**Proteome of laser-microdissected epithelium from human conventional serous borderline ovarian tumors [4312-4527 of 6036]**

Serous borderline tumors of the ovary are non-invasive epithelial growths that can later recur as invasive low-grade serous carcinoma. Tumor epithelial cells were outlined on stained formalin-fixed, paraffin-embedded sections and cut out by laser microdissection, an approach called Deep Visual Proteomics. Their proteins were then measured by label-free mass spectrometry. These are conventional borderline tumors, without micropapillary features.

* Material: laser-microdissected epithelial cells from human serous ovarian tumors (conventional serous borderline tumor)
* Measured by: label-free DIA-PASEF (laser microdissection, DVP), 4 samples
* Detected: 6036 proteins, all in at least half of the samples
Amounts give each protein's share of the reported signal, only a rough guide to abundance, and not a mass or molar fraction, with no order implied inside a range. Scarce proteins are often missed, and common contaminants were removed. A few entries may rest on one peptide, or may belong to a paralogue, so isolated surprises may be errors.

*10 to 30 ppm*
* AAK1 – AP2-associated protein kinase 1 [Q2M2I8]
* ABCB7 – Iron-sulfur clusters transporter ABCB7, mitochondrial [O75027]
* ABCB8 – Mitochondrial potassium channel ATP-binding subunit [Q9NUT2]
* ACAP2 – Arf-GAP with coiled-coil, ANK repeat and PH domain-containing protein 2 [Q15057]
* ACSL5 – Long-chain-fatty-acid--CoA ligase 5 [Q9ULC5]
* ACTA1 – Actin, alpha skeletal muscle [P68133]
* ADAM17 – Disintegrin and metalloproteinase domain-containing protein 17 [P78536]
* AGO3 – Protein argonaute-3 [Q9H9G7]
* AGT – Angiotensinogen [P01019]
* AKAP12 – A-kinase anchor protein 12 [Q02952]
* AKAP13 – A-kinase anchor protein 13 [Q12802]
* AMPD3 – AMP deaminase 3 [Q01432]
* ANK2 – Ankyrin-2 [Q01484]
* ANXA9 – Annexin A9 [O76027]
* AP3M2 – AP-3 complex subunit mu-2 [P53677]
* APOE – Apolipoprotein E [P02649]
* ARHGAP39 – Rho GTPase-activating protein 39 [Q9C0H5]
* ARHGAP4 – Rho GTPase-activating protein 4 [P98171]
* ARSA – Arylsulfatase A [P15289]
* ATP6V1F – V-type proton ATPase subunit F [Q16864]
* BCL2L13 – Bcl-2-like protein 13 [Q9BXK5]
* BCL9 – B-cell CLL/lymphoma 9 protein [O00512]
* BIRC6 – Dual E2 ubiquitin-conjugating enzyme/E3 ubiquitin-protein ligase BIRC6 [Q9NR09]
* BPGM – Bisphosphoglycerate mutase [P07738]
* C19orf25 – UPF0449 protein C19orf25 [Q9UFG5]
* C2orf88 – Small membrane A-kinase anchor protein [Q9BSF0]
* C8orf82 – UPF0598 protein C8orf82 [Q6P1X6]
* CA2 – Carbonic anhydrase 2 [P00918]
* CAPN7 – Calpain-7 [Q9Y6W3]
* CC2D2A – Coiled-coil and C2 domain-containing protein 2A [Q9P2K1]
* CCDC137 – Coiled-coil domain-containing protein 137 [Q6PK04]
* CCDC50 – Coiled-coil domain-containing protein 50 [Q8IVM0]
* CENPA – Histone H3-like centromeric protein A [P49450]
* CERS4 – Ceramide synthase 4 [Q9HA82]
* CFAP45 – Cilia- and flagella-associated protein 45 [Q9UL16]
* CFI – Complement factor I [P05156]
* CHCHD4 – Mitochondrial intermembrane space import and assembly protein 40 [Q8N4Q1]
* CHKB – Choline/ethanolamine kinase [Q9Y259]
* CIAO2A – Cytosolic iron-sulfur assembly component 2A [Q9H5X1]
* CLASP1 – CLIP-associating protein 1 [Q7Z460]
* CLIC3 – Chloride intracellular channel protein 3 [O95833]
* CLNS1A – Methylosome subunit pICln [P54105]
* CLPTM1L – Lipid scramblase CLPTM1L [Q96KA5]
* CLUAP1 – Clusterin-associated protein 1 [Q96AJ1]
* CNOT10 – CCR4-NOT transcription complex subunit 10 [Q9H9A5]
* CNTRL – Centriolin [Q7Z7A1]
* COMMD5 – COMM domain-containing protein 5 [Q9GZQ3]
* COQ5 – 2-methoxy-6-polyprenyl-1,4-benzoquinol methylase, mitochondrial [Q5HYK3]
* COX15 – Heme A synthase COX15 [Q7KZN9]
* CYBRD1 – Plasma membrane ascorbate-dependent reductase CYBRD1 [Q53TN4]
* DACH1 – Dachshund homolog 1 [Q9UI36]
* DDX49 – Probable ATP-dependent RNA helicase DDX49 [Q9Y6V7]
* DHX8 – ATP-dependent RNA helicase DHX8 [Q14562]
* DIMT1 – Dimethyladenosine transferase [Q9UNQ2]
* DIP2B – Disco-interacting protein 2 homolog B [Q9P265]
* DMTN – Dematin [Q08495]
* DNAI1 – Dynein axonemal intermediate chain 1 [Q9UI46]
* DNAJB13 – DnaJ homolog subfamily B member 13 [P59910]
* DOK7 – Protein Dok-7 [Q18PE1]
* DYNC2LI1 – Cytoplasmic dynein 2 light intermediate chain 1 [Q8TCX1]
* EFHC1 – EF-hand domain-containing protein 1 [Q5JVL4]
* EFHD1 – EF-hand domain-containing protein D1 [Q9BUP0]
* EGLN1 – Egl nine homolog 1 [Q9GZT9]
* EHMT2 – Histone-lysine N-methyltransferase EHMT2 [Q96KQ7]
* ELAC2 – Zinc phosphodiesterase ELAC protein 2 [Q9BQ52]
* ELMO1 – Engulfment and cell motility protein 1 [Q92556]
* ELOA – Elongin-A [Q14241]
* EPN2 – Epsin-2 [O95208]
* FAAH2 – Fatty-acid amide hydrolase 2 [Q6GMR7]
* FAM120C – Constitutive coactivator of PPAR-gamma-like protein 2 [Q9NX05]
* FAT2 – Protocadherin Fat 2 [Q9NYQ8]
* FBXO4 – F-box only protein 4 [Q9UKT5]
* GFER – FAD-linked sulfhydryl oxidase ALR [P55789]
* GIT2 – ARF GTPase-activating protein GIT2 [Q14161]
* GM2A – Ganglioside GM2 activator [P17900]
* GOLGA3 – Golgin subfamily A member 3 [Q08378]
* GPAA1 – GPI-anchor transamidase component GPAA1 [O43292]
* GRIK1 – Glutamate receptor ionotropic, kainate 1 [P39086]
* HAX1 – HCLS1-associated protein X-1 [O00165]
* HDDC2 – 5'-deoxynucleotidase HDDC2 [Q7Z4H3]
* HEATR3 – HEAT repeat-containing protein 3 [Q7Z4Q2]
* HGH1 – Protein HGH1 homolog [Q9BTY7]
* HINT3 – Adenosine 5'-monophosphoramidase HINT3 [Q9NQE9]
* HMGN5 – High mobility group nucleosome-binding domain-containing protein 5 [P82970]
* HOXB5 – Homeobox protein Hox-B5 [P09067]
* IFT25 – Intraflagellar transport protein 25 homolog [Q9Y547]
* IGHV3-30/IGHV3-33/IGHV3-30-3/… – Immunoglobulin heavy variable 3-30 [P01768]
* IPO11 – Importin-11 [Q9UI26]
* ITGB5 – Integrin beta-5 [P18084]
* ITIH1 – Inter-alpha-trypsin inhibitor heavy chain H1 [P19827]
* ITSN2 – Intersectin-2 [Q9NZM3]
* KBTBD11 – Kelch repeat and BTB domain-containing protein 11 [O94819]
* KIF1C – Kinesin-like protein KIF1C [O43896]
* KPNA2 – Importin subunit alpha-1 [P52292]
* KYAT3 – Kynurenine--oxoglutarate transaminase 3 [Q6YP21]
* LIG4 – DNA ligase 4 [P49917]
* LLGL1 – Lethal(2) giant larvae protein homolog 1 [Q15334]
* LPCAT3 – Lysophospholipid acyltransferase 5 [Q6P1A2]
* LRP10 – Low-density lipoprotein receptor-related protein 10 [Q7Z4F1]
* LUC7L2 – Putative RNA-binding protein Luc7-like 2 [Q9Y383]
* LY75 – Lymphocyte antigen 75 [O60449]
* MAP2K4 – Dual specificity mitogen-activated protein kinase kinase 4 [P45985]
* MAP4K5 – Mitogen-activated protein kinase kinase kinase kinase 5 [Q9Y4K4]
* MGAT5 – Alpha-1,6-mannosylglycoprotein 6-beta-N-acetylglucosaminyltransferase A [Q09328]
* Mgu – Uroporphyrinogen-III synthase [P10746]
* MICU1 – Calcium uptake protein 1, mitochondrial [Q9BPX6]
* MRPL53 – Large ribosomal subunit protein mL53 [Q96EL3]
* MX1 – Interferon-induced GTP-binding protein Mx1 [P20591]
* NCDN – Neurochondrin [Q9UBB6]
* NCK1 – SH2/SH3 adapter protein NCK1 [P16333]
* NCOR1 – Nuclear receptor corepressor 1 [O75376]
* NDUFAF7 – Protein arginine methyltransferase NDUFAF7, mitochondrial [Q7L592]
* NKAP – NF-kappa-B-activating protein [Q8N5F7]
* NME6 – Nucleoside diphosphate kinase 6 [O75414]
* NOL4/NOL4L – Nucleolar protein 4 [O94818]
* NOS3 – Nitric oxide synthase 3 [P29474]
* NPM3 – Nucleoplasmin-3 [O75607]
* NUDT9 – ADP-ribose pyrophosphatase, mitochondrial [Q9BW91]
* OGFOD2 – 2-oxoglutarate and iron-dependent oxygenase domain-containing protein 2 [Q6N063]
* OGFOD3 – 2-oxoglutarate and iron-dependent oxygenase domain-containing protein 3 [Q6PK18]
* OPTN – Optineurin [Q96CV9]
* OSBPL9 – Oxysterol-binding protein-related protein 9 [Q96SU4]
* PAPSS2 – Bifunctional 3'-phosphoadenosine 5'-phosphosulfate synthase 2 [O95340]
* PARD3 – Partitioning defective 3 homolog [Q8TEW0]
* PAX2 – Paired box protein Pax-2 [Q02962]
* PBLD – Phenazine biosynthesis-like domain-containing protein [P30039]
* PC – Pyruvate carboxylase, mitochondrial [P11498]
* PCDH1 – Protocadherin-1 [Q08174]
* PCDH7 – Protocadherin-7 [O60245]
* PDZD11 – PDZ domain-containing protein 11 [Q5EBL8]
* PEG10 – Retrotransposon-derived protein PEG10 [Q86TG7]
* PEX1 – Peroxisomal ATPase PEX1 [O43933]
* PEX19 – Peroxisomal biogenesis factor 19 [P40855]
* PHAX – Phosphorylated adapter RNA export protein [Q9H814]
* PHKB – Phosphorylase b kinase regulatory subunit beta [Q93100]
* PLCD1 – 1-phosphatidylinositol 4,5-bisphosphate phosphodiesterase delta-1 [P51178]
* PLEKHO2 – Pleckstrin homology domain-containing family O member 2 [Q8TD55]
* PLOD1 – Procollagen-lysine,2-oxoglutarate 5-dioxygenase 1 [Q02809]
* PNISR – Arginine/serine-rich protein PNISR [Q8TF01]
* PNPLA8 – Calcium-independent phospholipase A2-gamma [Q9NP80]
* POLR1F – DNA-directed RNA polymerase I subunit RPA43 [Q3B726]
* POLR2I – DNA-directed RNA polymerase II subunit RPB9 [P36954]
* POM121C – Nuclear envelope pore membrane protein POM 121C [A8CG34]
* POP4 – Ribonuclease P protein subunit p29 [O95707]
* PPM1B – Protein phosphatase 1B [O75688]
* PPP3R1 – Calcineurin subunit B type 1 [P63098]
* PRRC2B – Protein PRRC2B [Q5JSZ5]
* PRXL2B – Prostamide/prostaglandin F synthase [Q8TBF2]
* PSMD10 – 26S proteasome non-ATPase regulatory subunit 10 [O75832]
* PTPRU – Receptor-type tyrosine-protein phosphatase U [Q92729]
* QSOX2 – Sulfhydryl oxidase 2 [Q6ZRP7]
* RAB32 – Ras-related protein Rab-32 [Q13637]
* RAB4B – Ras-related protein Rab-4B [P61018]
* RAP1A – Ras-related protein Rap-1A [P62834]
* RARS2 – Probable arginine--tRNA ligase, mitochondrial [Q5T160]
* RBPJ – Recombining binding protein suppressor of hairless [Q06330]
* REPS1 – RalBP1-associated Eps domain-containing protein 1 [Q96D71]
* RNASEH2C – Ribonuclease H2 subunit C [Q8TDP1]
* RNF220 – E3 ubiquitin-protein ligase RNF220 [Q5VTB9]
* RPGRIP1L – Protein fantom [Q68CZ1]
* RPL26L1 – Ribosomal protein uL24-like [Q9UNX3]
* RPS19BP1 – Active regulator of SIRT1 [Q86WX3]
* RTF2 – Replication termination factor 2 [Q9BY42]
* RTKN – Rhotekin [Q9BST9]
* RUNDC3A – RUN domain-containing protein 3A [Q59EK9]
* S100P – Protein S100-P [P25815]
* SDCBP – Syntenin-1 [O00560]
* SELENOT – Thioredoxin reductase-like selenoprotein T [P62341]
* SEPTIN3 – Neuronal-specific septin-3 [Q9UH03]
* SETD3 – Actin-histidine N-methyltransferase [Q86TU7]
* SFT2D3 – Vesicle transport protein SFT2C [Q587I9]
* SLC44A1 – Choline transporter-like protein 1 [Q8WWI5]
* SMARCA1 – SWI/SNF-related matrix-associated actin-dependent regulator of chromatin subfamily A member 1 [P28370]
* SMYD3 – Histone-lysine N-methyltransferase SMYD3 [Q9H7B4]
* SNF8 – Vacuolar-sorting protein SNF8 [Q96H20]
* SORBS3 – Vinexin [O60504]
* SPG21 – Maspardin [Q9NZD8]
* SRCIN1 – SRC kinase signaling inhibitor 1 [Q9C0H9]
* SRGAP3 – SLIT-ROBO Rho GTPase-activating protein 3 [O43295]
* STK11IP – Serine/threonine-protein kinase 11-interacting protein [Q8N1F8]
* SULT1A3/SULT1A4 – Sulfotransferase 1A3 [P0DMM9]
* SUSD2 – Sushi domain-containing protein 2 [Q9UGT4]
* SVIL – Supervillin [O95425]
* SYNE3 – Nesprin-3 [Q6ZMZ3]
* TAF6 – Transcription initiation factor TFIID subunit 6 [P49848]
* TBC1D17 – TBC1 domain family member 17 [Q9HA65]
* TBC1D22A – TBC1 domain family member 22A [Q8WUA7]
* TBC1D23 – TBC1 domain family member 23 [Q9NUY8]
* TCHP – Trichoplein keratin filament-binding protein [Q9BT92]
* TGOLN2 – Trans-Golgi network integral membrane protein 2 [O43493]
* THUMPD3 – tRNA (guanine(6)-N(2))-methyltransferase THUMP3 [Q9BV44]
* TMBIM6 – Bax inhibitor 1 [P55061]
* TMEM161A – Transmembrane protein 161A [Q9NX61]
* TMEM214 – Transmembrane protein 214 [Q6NUQ4]
* TMEM30A – Cell cycle control protein 50A [Q9NV96]
* TOM1L1 – TOM1-like protein 1 [O75674]
* TOR2A – Torsin-2A [Q5JU69]
* TRAPPC11 – Trafficking protein particle complex subunit 11 [Q7Z392]
* TRIM26 – Tripartite motif-containing protein 26 [Q12899]
* TRIM27 – Zinc finger protein RFP [P14373]
* TSPYL5 – Testis-specific Y-encoded-like protein 5 [Q86VY4]
* UBE2H – Ubiquitin-conjugating enzyme E2 H [P62256]
* UBR3 – E3 ubiquitin-protein ligase UBR3 [Q6ZT12]
* UBXN11 – UBX domain-containing protein 11 [Q5T124]
* UPF2 – Regulator of nonsense transcripts 2 [Q9HAU5]
* USP24 – Ubiquitin carboxyl-terminal hydrolase 24 [Q9UPU5]
* USP48 – Ubiquitin carboxyl-terminal hydrolase 48 [Q86UV5]
* VMP1 – Vacuole membrane protein 1 [Q96GC9]
* VPS28 – Vacuolar protein sorting-associated protein 28 homolog [Q9UK41]
* VPS72 – Vacuolar protein sorting-associated protein 72 homolog [Q15906]
* WDR35 – WD repeat-containing protein 35 [Q9P2L0]
* WDR4 – tRNA (guanine-N(7)-)-methyltransferase non-catalytic subunit WDR4 [P57081]
* YME1L1 – ATP-dependent zinc metalloprotease YME1L1 [Q96TA2]
* ZDHHC5 – Palmitoyltransferase ZDHHC5 [Q9C0B5]
* ZMYM3 – Zinc finger MYM-type protein 3 [Q14202]
* ZNF512B – Zinc finger protein 512B [Q96KM6]